== Ozone versus air exposure: serum polar metabolites in male C57BL/6J mice on normal drinking water ==

Mice with an intact gut microbiome breathed 2 ppm ozone or ambient air for three hours, and serum was collected 24 hours afterwards. Ozone is a highly reactive oxidant that damages the airway epithelium, causes lung inflammation and triggers asthma-like airway hyperresponsiveness. Both groups drank plain water for the preceding two weeks.

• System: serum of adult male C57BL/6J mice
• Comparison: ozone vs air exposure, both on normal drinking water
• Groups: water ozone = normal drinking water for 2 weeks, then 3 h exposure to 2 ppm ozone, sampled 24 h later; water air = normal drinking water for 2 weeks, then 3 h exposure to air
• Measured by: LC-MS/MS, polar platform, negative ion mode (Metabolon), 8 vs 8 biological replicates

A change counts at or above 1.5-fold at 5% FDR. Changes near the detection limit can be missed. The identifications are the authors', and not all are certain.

Of 85 compounds compared, 11 were higher and 7 lower in “water ozone” than in “water air”.

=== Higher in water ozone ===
UMP: 3.3-fold, q=0.005; N-Acetylglycine: 2.2-fold, q=0.001; SM 18:1;O2/24:1 or SM 18:2;O2/24:0 (tentative): 1.9-fold, q=4e-06; N-Glycolylneuraminic acid: 1.7-fold, q=0.001; SM 18:1;O2/22:1 or SM 18:2;O2/22:0 or SM 16:1;O2/24:1 (tentative): 1.7-fold, q=0.0005; N-Acetylaspartic acid: 1.6-fold, q=0.0005; SM 18:1;O2/18:1 or SM 18:2;O2/18:0: 1.6-fold, q=0.04; SM 18:1;O2/18:0: 1.6-fold, q=0.007; PC 18:0_20:4 (tentative): 1.6-fold, q=0.0004; PE 18:0_20:4 (tentative): 1.6-fold, q=0.002; Asparagine: 1.5-fold, q=0.0002.

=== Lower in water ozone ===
2-Isopropylmalic acid: 3.6-fold, q=0.008; Hypotaurine: 2.4-fold, q=0.0003; Glycerophosphoglycerol: 2.1-fold, q=5e-05; chiro-Inositol: 2-fold, q=0.008; PI 16:0_18:2 (tentative): 1.7-fold, q=0.0001; Galactonic acid: 1.6-fold, q=0.002; Glycerol 3-phosphate: 1.5-fold, q=0.0004.

UMP shows the largest rise, and several sphingomyelins along with arachidonoyl-containing PC and PE are also higher after ozone. On the lower side are 2-isopropylmalic acid, a microbial or dietary leucine-pathway intermediate, and hypotaurine, a taurine precursor that acts as an antioxidant.